## ybeY (Endoribonuclease YbeY), Bacillus subtilis

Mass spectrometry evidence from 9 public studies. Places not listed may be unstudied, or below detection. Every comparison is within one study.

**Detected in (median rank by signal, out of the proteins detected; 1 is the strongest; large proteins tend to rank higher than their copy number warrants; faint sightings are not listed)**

• spores and germinating cells — rank 440 of 1500 (1 study)
• cultured cells — rank 810 of 1700 (5 studies, 320 to 1200)
• pellicle biofilm — rank 990 of 2500 (1 study)
• spores — rank 860 of 1500 (2 studies, 640 to 1100)

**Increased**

• 30 min at 54 °C vs before heat shock, ymcA deletion — Bacillus subtilis cultures grown in LB medium at 37 °C — 2.1-fold (n=3)
• 60 min at 54 °C vs before heat shock, ymcA deletion — Bacillus subtilis cultures grown in LB medium at 37 °C — 2.6-fold (n=3)